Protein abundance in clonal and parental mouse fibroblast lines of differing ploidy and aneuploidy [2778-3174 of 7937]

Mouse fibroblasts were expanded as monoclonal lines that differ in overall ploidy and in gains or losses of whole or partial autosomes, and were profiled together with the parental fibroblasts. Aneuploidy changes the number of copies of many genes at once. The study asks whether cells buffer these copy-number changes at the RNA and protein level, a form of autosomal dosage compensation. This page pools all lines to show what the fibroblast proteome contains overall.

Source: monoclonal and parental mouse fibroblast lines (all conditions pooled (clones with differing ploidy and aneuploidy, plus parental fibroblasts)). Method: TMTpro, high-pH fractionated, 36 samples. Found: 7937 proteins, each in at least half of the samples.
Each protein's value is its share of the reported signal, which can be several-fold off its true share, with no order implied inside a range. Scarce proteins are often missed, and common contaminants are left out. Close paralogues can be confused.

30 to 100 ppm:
Gene	Protein
9530068E07Rik	Keratinocyte-associated transmembrane protein 2
Aak1	AP2-associated protein kinase 1
Aamp	submitted name: Angio-associated migratory protein
Aars2	Alanine--tRNA ligase, mitochondrial
Aatf	Protein AATF
Abat	4-aminobutyrate aminotransferase, mitochondrial
Abcb1b	ATP-dependent translocase ABCB1
Abcb6	ATP-binding cassette sub-family B member 6
Abhd10	Palmitoyl-protein thioesterase ABHD10, mitochondrial
Acad11	Acyl-CoA dehydrogenase family member 11
Acp1	Low molecular weight phosphotyrosine protein phosphatase
Acp6	Lysophosphatidic acid phosphatase type 6
Actr1b	Beta-centractin
Acy1	N-acyl-aliphatic-L-amino acid amidohydrolase
Adam10	Disintegrin and metalloproteinase domain-containing protein 10
Afg2a	submitted name: Spata5 protein
Ak4	Adenylate kinase 4, mitochondrial
Anapc2	Anaphase-promoting complex subunit 2
Angptl2	Angiopoietin-related protein 2
Ankle2	Ankyrin repeat and LEM domain-containing protein 2
Arfgef1	Brefeldin A-inhibited guanine nucleotide-exchange protein 1
Arhgef12	Rho guanine nucleotide exchange factor 12
Arhgef25	submitted name: Rho guanine nucleotide exchange factor (GEF) 25
Armc6	Armadillo repeat-containing protein 6
Arpp19	cAMP-regulated phosphoprotein 19
Atp1b1	Sodium/potassium-transporting ATPase subunit beta
Atp2c1	Calcium-transporting ATPase
Axl	Tyrosine-protein kinase receptor UFO
B2m	Beta-2-microglobulin
Banf1	Barrier-to-autointegration factor
Bcar1	SH3 domain-containing protein
Bcl2l13	Bcl-2-like protein 13
Bcs1l	Mitochondrial chaperone BCS1
Bles03	UPF0696 protein C11orf68 homolog
Bod1l	Biorientation of chromosomes in cell division protein 1-like 1
Bptf	submitted name: Bromodomain PHD finger transcription factor
Brd2	Bromodomain-containing protein 2
Camk1	Protein kinase domain-containing protein
Cand2	Cullin-associated NEDD8-dissociated protein 2
Capn6	Calpain-6
Cbl	E3 ubiquitin-protein ligase CBL
Cbr4	3-oxoacyl-[acyl-carrier-protein] reductase
Cbx1	Chromobox protein homolog 1
Ccdc134	Coiled-coil domain-containing protein 134
Ccdc9	submitted name: Coiled-coil domain containing 9
Ccdc90b	Coiled-coil domain-containing protein 90B, mitochondrial
Cd248	Endosialin
Cd81	CD81 antigen
Celf2	CUGBP Elav-like family member 2
Cers2	Ceramide synthase 2
Cfdp1	Craniofacial development protein 1
Chd1	Chromodomain-helicase-DNA-binding protein 1
Chd8	Chromodomain-helicase-DNA-binding protein 8
Chmp2a	Charged multivesicular body protein 2a
Chmp2b	Charged multivesicular body protein 2b
Ciapin1	Anamorsin
Clcn5	H(+)/Cl(-) exchange transporter 5
Clns1a	Methylosome subunit pICln
Cmas	N-acylneuraminate cytidylyltransferase
Cnot2	NOT2/NOT3/NOT5 C-terminal domain-containing protein
Coasy	Bifunctional coenzyme A synthase
Cog7	Conserved oligomeric Golgi complex subunit 7
Cog8	Conserved oligomeric Golgi complex subunit 8
Commd5	COMM domain-containing protein 5
Cops5	COP9 signalosome complex subunit 5
Coro7	Coronin-7
Cox7a2l	Cytochrome c oxidase subunit 7A2-like, mitochondrial
Crip1	submitted name: Cysteine-rich protein 1 (intestinal)
Crot	Peroxisomal carnitine O-octanoyltransferase
Cryzl1	Quinone oxidoreductase-like protein 1
Csad	Cysteine sulfinic acid decarboxylase
Cstf1	Cleavage stimulation factor subunit 1
Cstf2	Cleavage stimulation factor subunit 2
Ctsh	Pro-cathepsin H
Cwf19l1	CWF19-like protein 1
Ddx56	ATP-dependent RNA helicase
Dennd10	DENN domain-containing protein 10
Dhcr24	Delta(24)-sterol reductase
Dhfr	Dihydrofolate reductase
Diaph2	submitted name: MDia3 isoform
Dimt1	rRNA adenine N(6)-methyltransferase
Dkk3	Dickkopf-related protein 3
Dnajb6	DnaJ homolog subfamily B member 6
Dnph1	5-hydroxymethyl-dUMP N-hydrolase
Dpy19l1	Protein C-mannosyl-transferase DPY19L1
Dse	Dermatan-sulfate epimerase
Dus3l	tRNA-dihydrouridine(47) synthase
Dvl2	Segment polarity protein dishevelled homolog DVL-2
Dynlrb1	Dynein light chain roadblock
E9PV45	ubiquitinyl hydrolase 1
Ears2	Nondiscriminating glutamyl-tRNA synthetase EARS2, mitochondrial
Ebf1	submitted name: Early B cell factor 1
Ecsit	Evolutionarily conserved signaling intermediate in Toll pathway, mitochondrial
Eef2k	Eukaryotic elongation factor 2 kinase
Eefsec	Tr-type G domain-containing protein
Eif1	Eukaryotic translation initiation factor 1
Eif2b2	Translation initiation factor eIF2B subunit beta
Eif2d	Eukaryotic translation initiation factor 2D
Eloa	Elongin-A
Elp4	Elongator complex protein 4
Emb	Ig-like domain-containing protein
Eny2	Transcription and mRNA export factor ENY2
Epdr1	Mammalian ependymin-related protein 1
Ephb4	Ephrin type-B receptor 4
Epn1	Epsin-1
Exoc1	submitted name: Exocyst complex component 1
Exoc3	submitted name: Exocyst complex component 3
Exoc5	Exocyst complex component 5
Exosc2	submitted name: Uncharacterized protein
Extl3	submitted name: MKIAA0519 protein
Fbxl20	F-box/LRR-repeat protein 20
Filip1l	submitted name: Filamin A interacting protein 1-like
Fip1l1	Pre-mRNA 3'-end-processing factor FIP1
Fkbp14	Peptidyl-prolyl cis-trans isomerase FKBP14
Foxk1	Forkhead box protein K1
Fth1	Ferritin heavy chain
Fto	Alpha-ketoglutarate-dependent dioxygenase FTO
Fuca1	Alpha-L-fucosidase
Fundc2	FUN14 domain-containing protein 2
Fut11	GDP-fucose protein O-fucosyltransferase 4
Fyttd1	UAP56-interacting factor
Fzd1	Frizzled-1
Galk2	N-acetylgalactosamine kinase
Galns	N-acetylgalactosamine-6-sulfatase
Gcdh	Glutaryl-CoA dehydrogenase, mitochondrial
Ggh	folate gamma-glutamyl hydrolase
Ghitm	Growth hormone-inducible transmembrane protein
Gid8	Glucose-induced degradation protein 8 homolog
Gipc1	PDZ domain-containing protein GIPC1
Git2	submitted name: GIT ArfGAP 2
Gja1	Gap junction protein
Glrx5	Glutaredoxin-related protein 5, mitochondrial
Gm21992	submitted name: Predicted gene 21992
Gm7324	submitted name: Predicted gene 7324
Gng5	Guanine nucleotide-binding protein G(I)/G(S)/G(O) subunit gamma-5
Golga1	Golgin subfamily A member 1
Golm1	Golgi membrane protein 1
Gpat4	Glycerol-3-phosphate acyltransferase 4
Gpd1l	Glycerol-3-phosphate dehydrogenase 1-like protein
Gphn	Gephyrin
Gramd4	GRAM domain-containing protein 4
Grhpr	Glyoxylate reductase/hydroxypyruvate reductase
Gripap1	GRIP1-associated protein 1
Grsf1	G-rich sequence factor 1
Grwd1	Glutamate-rich WD repeat-containing protein 1
Gtf2e1	General transcription factor IIE subunit 1
Gyg1	glycogenin glucosyltransferase
H2-D1	submitted name: Histocompatibility 2, D region locus 1
Hdac2	Histone deacetylase 2
Hdgfl3	Hepatoma-derived growth factor-related protein 3
Hdhd2	Haloacid dehalogenase-like hydrolase domain-containing protein 2
Heatr3	HEAT repeat-containing protein 3
Ifitm3	Interferon-induced transmembrane protein 3
Ikbkg	NF-kappa-B essential modulator
Imp3	U3 small nucleolar ribonucleoprotein protein IMP3
Impact	Protein IMPACT
Ints4	Integrator complex subunit 4
Irf2bp2	Interferon regulatory factor 2-binding protein 2
Isy1	Pre-mRNA-splicing factor ISY1 homolog
Itch	HECT-type E3 ubiquitin transferase
Itgam	submitted name: Integrin alpha M
Itm2c	Integral membrane protein 2C
Itpr2	Inositol 1,4,5-trisphosphate-gated calcium channel ITPR2
Kdm2a	submitted name: Lysine (K)-specific demethylase 2A
Keap1	Kelch-like ECH-associated protein 1
Kgd4	Alpha-ketoglutarate dehydrogenase component 4
Kidins220	submitted name: Kinase D-interacting substrate 220
Kif4	Chromosome-associated kinesin KIF4
Klhl9	Kelch-like protein 9
Kpna1	Importin subunit alpha-5
L3hypdh	Trans-L-3-hydroxyproline dehydratase
Lactb2	Endoribonuclease LACTB2
Ldhb	L-lactate dehydrogenase
Lgals9	Galectin
Llgl1	submitted name: LLGL1 scribble cell polarity complex component
Lmf1	Lipase maturation factor 1
Lnpk	Endoplasmic reticulum junction formation protein lunapark
Lrch3	submitted name: Leucine-rich repeats and calponin homology (CH) domain containing 3
Lrrc32	Transforming growth factor beta activator LRRC32
Lrrc8a	Volume-regulated anion channel subunit LRRC8A
Lsm2	U6 snRNA-associated Sm-like protein LSm2
Lsm7	U6 snRNA-associated Sm-like protein LSm7
Lsm8	U6 snRNA-associated Sm-like protein LSm8
Ltbp2	submitted name: Latent transforming growth factor beta binding protein 2
Mad2l1	HORMA domain-containing protein
Maip1	m-AAA protease-interacting protein 1, mitochondrial
Map2	Microtubule-associated protein
Map3k20	Mitogen-activated protein kinase kinase kinase 20
Mapkapk2	submitted name: MK2 long isoform
Mdc1	Mediator of DNA damage checkpoint protein 1
Mfn2	Dynamin-type G domain-containing protein
Micall2	MICAL-like protein 2
Mios	GATOR2 complex protein MIOS
Morf4l1	Chromo domain-containing protein
Mre11a	Double-strand break repair protein
Mrpl17	Large ribosomal subunit protein bL17m
Mrpl24	Large ribosomal subunit protein uL24m
Mrpl3	Large ribosomal subunit protein uL3m
Mrpl46	Large ribosomal subunit protein mL46
Mrpl9	Large ribosomal subunit protein bL9m
Mrps25	Small ribosomal subunit protein mS25
Mrps30	Large ribosomal subunit protein mL65
Mrrf	Ribosome-recycling factor, mitochondrial
Msrb3	Methionine-R-sulfoxide reductase B3, mitochondrial
Msto1	Protein misato homolog 1
Mtcl2	Microtubule cross-linking factor 2
Myl12a	submitted name: Myosin, light chain 12A, regulatory, non-sarcomeric
Myo10	Unconventional myosin-X
Nadk2	NAD kinase 2, mitochondrial
Nat2	arylamine N-acetyltransferase
Nceh1	Neutral cholesterol ester hydrolase 1
Ndufaf1	Complex I intermediate-associated protein 30, mitochondrial
Ndufb3	NADH dehydrogenase [ubiquinone] 1 beta subcomplex subunit 3
Ndufb6	NADH dehydrogenase [ubiquinone] 1 beta subcomplex subunit 6
Ndufb7	NADH dehydrogenase [ubiquinone] 1 beta subcomplex subunit 7
Ndufb8	NADH dehydrogenase [ubiquinone] 1 beta subcomplex subunit 8, mitochondrial
Ndufv3	submitted name: NADH:ubiquinone oxidoreductase core subunit V3
Necap1	Adaptin ear-binding coat-associated protein 1
Nectin2	Nectin-2
Nedd4l	HECT-type E3 ubiquitin transferase
Nelfb	submitted name: Negative elongation factor B
Nfic	Nuclear factor 1
Ngly1	Peptide-N(4)-(N-acetyl-beta-glucosaminyl)asparagine amidase
Nip7	60S ribosome subunit biogenesis protein NIP7 homolog
Nipsnap3b	Protein NipSnap homolog 3B
Nol9	Polynucleotide 5'-hydroxyl-kinase NOL9
Nsa2	Ribosome biogenesis protein NSA2 homolog
Nt5c	5'(3')-deoxyribonucleotidase, cytosolic type
Nt5c2	Cytosolic purine 5'-nucleotidase
Nudt3	Diphosphoinositol polyphosphate phosphohydrolase 1
Nudt9	ADP-ribose pyrophosphatase, mitochondrial
Numbl	Numb-like protein
Nup43	Nucleoporin Nup43
Nup58	Nucleoporin p58/p45
Osbpl5	Oxysterol-binding protein
Oxa1l	Membrane insertase YidC/Oxa/ALB C-terminal domain-containing protein
Pals2	submitted name: Mpp6 protein
Pam16	Mitochondrial import inner membrane translocase subunit TIM16
Pard3	submitted name: Par-3 (Partitioning defective 3) homolog (C. elegans)
Pcdhgc3	submitted name: Protocadherin gamma C3
Pde12	2',5'-phosphodiesterase 12
Pdgfra	Platelet-derived growth factor receptor alpha
Pdpk1	3-phosphoinositide-dependent protein kinase 1
Peak1	Inactive tyrosine-protein kinase PEAK1
Pex5	Peroxisomal targeting signal 1 receptor
Phf3	submitted name: PHD finger protein 3
Phip	submitted name: Pleckstrin homology domain interacting protein
Phpt1	14 kDa phosphohistidine phosphatase
Pid1	PTB-containing, cubilin and LRP1-interacting protein
Pik3c3	Phosphatidylinositol 3-kinase catalytic subunit type 3
Pip4k2b	PIPK domain-containing protein
Pip4k2c	Phosphatidylinositol 5-phosphate 4-kinase type-2 gamma
Plekha5	submitted name: Pleckstrin homology domain containing, family A member 5
Plekhf1	Pleckstrin homology domain-containing family F member 1
Plgrkt	Plasminogen receptor (KT)
Plin2	Perilipin-2
Plpp3	Phospholipid phosphatase 3
Plscr3	Phospholipid scramblase
Plxna2	Plexin-A2
Pnkp	submitted name: Polynucleotide kinase 3'- phosphatase
Polr1c	DNA-directed RNA polymerases I and III subunit RPAC1
Polr2h	DNA-directed RNA polymerases I, II, and III subunit RPABC3
Pop1	submitted name: Processing of 1, ribonuclease P/MRP family, (S. cerevisiae)
Ppp2r5e	Serine/threonine-protein phosphatase 2A 56 kDa regulatory subunit epsilon isoform
Ppp6r1	submitted name: SAPS domain family, member 1
Prepl	Prolyl endopeptidase-like
Prps2	Ribose-phosphate pyrophosphokinase 2
Psme3ip1	PSME3-interacting protein
Psme4	Proteasome activator complex subunit 4
Psmg2	Proteasome assembly chaperone 2
Ptbp3	submitted name: Polypyrimidine tract binding protein 3
Ptgr2	Prostaglandin reductase 2
Ptgs2	Prostaglandin G/H synthase 2
Ptpn2	Tyrosine-protein phosphatase non-receptor type 2
Ptrh2	Peptidyl-tRNA hydrolase 2, mitochondrial
Ptx3	Pentraxin-related protein PTX3
Pus7	Pseudouridylate synthase 7 homolog
Pycr3	Pyrroline-5-carboxylate reductase 3
Q3TMV8	DCN1-like protein
Q3UWH9	Peptidyl-prolyl cis-trans isomerase
Q9D937	Uncharacterized protein C11orf98 homolog
Qrich1	submitted name: Glutamine-rich 1
Rab4b	Ras-related protein Rab-4B
Rab5a	Ras-related protein Rab-5A
Rabgef1	Rab5 GDP/GTP exchange factor
Rad23a	UV excision repair protein RAD23 homolog A
Ralb	Ras-related protein Ral-B
Rbbp5	Retinoblastoma-binding protein 5
Rbbp6	E3 ubiquitin-protein ligase RBBP6
Rbm42	RNA-binding protein 42
Reep3	Receptor expression-enhancing protein
Renbp	N-acylglucosamine 2-epimerase
Rfc3	Replication factor C subunit 3
Rictor	Rapamycin-insensitive companion of mTOR
Rigi	Antiviral innate immune response receptor RIG-I
Riox2	Ribosomal oxygenase 2
Ripor1	Rho family-interacting cell polarization regulator 1
Rnf214	RING finger protein 214
Ro60	TROVE domain-containing protein
Rp2	Protein XRP2
Rrp1	Ribosomal RNA processing protein 1 homolog A
Rrp15	RRP15-like protein
Rrp7a	Ribosomal RNA-processing protein 7 homolog A
Rtca	RNA 3'-terminal phosphate cyclase
Samd9l	submitted name: Sterile alpha motif domain containing 9-like
Scaf11	submitted name: SR-related CTD-associated factor 11
Scamp1	Secretory carrier-associated membrane protein
Scarf2	Scavenger receptor class F member 2
Scd1	submitted name: Scd1 protein
Sdc2	Syndecan-2
Senp3	Sentrin-specific protease 3
Sepsecs	O-phosphoseryl-tRNA(Sec) selenium transferase
Septin8	Septin-8
Serhl	submitted name: Serine hydrolase-like
Sestd1	SEC14 domain and spectrin repeat-containing protein 1
Sf3b4	Splicing factor 3B subunit 4
Sf3b5	Splicing factor 3B subunit 5
Sgpp1	Sphingosine-1-phosphate phosphatase 1
Sh3pxd2a	SH3 and PX domain-containing protein 2A
Sipa1	submitted name: Signal-induced proliferation associated gene 1
Slc25a22	Mitochondrial glutamate carrier 1
Slc2a1	Solute carrier family 2, facilitated glucose transporter member 1
Slc30a7	Zinc transporter 7
Slirp	RRM domain-containing protein
Smad2	Mothers against decapentaplegic homolog 2
Smap1	Stromal membrane-associated protein 1
Smpdl3b	Acid sphingomyelinase-like phosphodiesterase 3b
Snap29	Synaptosomal-associated protein 29
Snrpc	U1 small nuclear ribonucleoprotein C
Snrpn	Small nuclear ribonucleoprotein-associated protein N
Snta1	submitted name: Syntrophin, acidic 1
Snx17	Sorting nexin-17
Snx33	Sorting nexin-33
Spast	Spastin
Spg21	Maspardin
Sqstm1	Sequestosome-1
Srbd1	S1 RNA-binding domain-containing protein 1
Stat5a	Signal transducer and activator of transcription 5A
Stk10	non-specific serine/threonine protein kinase
Ston1	Stonin-1
Strip1	Striatin-interacting protein 1
Stx2	Syntaxin-2
Tars2	Threonine--tRNA ligase, mitochondrial
Tax1bp1	Tax1-binding protein 1 homolog
Tbcc	submitted name: Tubulin-specific chaperone C
Tcf25	Ribosome quality control complex subunit TCF25
Thoc7	THO complex subunit 7 homolog
Timm10	Mitochondrial import inner membrane translocase subunit Tim10
Timm8b	Mitochondrial import inner membrane translocase subunit Tim8 B
Tiprl	TIP41-like protein
Tjap1	Tight junction-associated protein 1
Tm9sf1	Transmembrane 9 superfamily member 1
Tmco1	Calcium load-activated calcium channel
Tmem119	Transmembrane protein 119
Tmem63a	Mechanosensitive cation channel TMEM63A
Tmem65	Transmembrane protein 65
Tnpo2	Transportin-2
Tnpo3	submitted name: Transportin 3
Tom1l2	TOM1-like protein 2
Tor1aip2	Torsin-1A-interacting protein 2
Tpd52	submitted name: Tumor protein D52
Tradd	Tumor necrosis factor receptor type 1-associated DEATH domain protein
Tram2	Translocating chain-associated membrane protein 2
Trappc12	submitted name: Uncharacterized protein
Trim56	RING-type E3 ubiquitin transferase
Trip4	Activating signal cointegrator 1
Tspan3	submitted name: Uncharacterized protein
Ttc27	Tetratricopeptide repeat protein 27
Ttc28	submitted name: Tetratricopeptide repeat domain 28
Tubb2a	Tubulin beta-2A chain
Tubgcp2	Gamma-tubulin complex component
Ubp1	Upstream-binding protein 1
Ubqln1	submitted name: Ubqln1 protein
Ubxn6	UBX domain-containing protein 6
Unc5b	Netrin receptor UNC5
Upf2	Regulator of nonsense transcripts 2
Urb1	submitted name: URB1 ribosome biogenesis 1 homolog (S. cerevisiae)
Utp11	Probable U3 small nucleolar RNA-associated protein 11
Vamp2	Vesicle-associated membrane protein 2
Vars2	Valine--tRNA ligase, mitochondrial
Vkorc1l1	Vitamin K epoxide reductase complex subunit 1-like protein 1
Vps13a	Intermembrane lipid transfer protein VPS13A
Vps16	Vacuolar protein sorting-associated protein 16 homolog
Vps45	Vacuolar protein sorting-associated protein 45
Vps50	Syndetin
Vta1	Vacuolar protein sorting-associated protein VTA1 homolog
Washc1	WASH complex subunit 1
Wbp2	WW domain-binding protein 2
Wdr46	WD repeat-containing protein 46
Wdr75	WD repeat-containing protein 75
Wfs1	Wolframin
Wrnip1	ATPase WRNIP1
Xpo4	Exportin-4
Xxylt1	Xyloside xylosyltransferase 1
Ythdc1	YTH domain-containing protein 1
Yy1	Transcriptional repressor protein YY1
Zc3h4	Zinc finger CCCH domain-containing protein 4